Homo sapiens MYCLP1 Putative myc-like protein MYCLP1

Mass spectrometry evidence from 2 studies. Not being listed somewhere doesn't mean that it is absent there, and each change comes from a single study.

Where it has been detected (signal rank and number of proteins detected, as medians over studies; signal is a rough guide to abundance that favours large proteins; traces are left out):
- pelvis: #97 of 5400 (1 study)
- vertebra: #150 of 5700 (1 study)
- skull: #200 of 5100 (1 study)
- CD34+ bone marrow cells: #420 of 4100 (1 study)
- AML blasts: #650 of 5000 (1 study)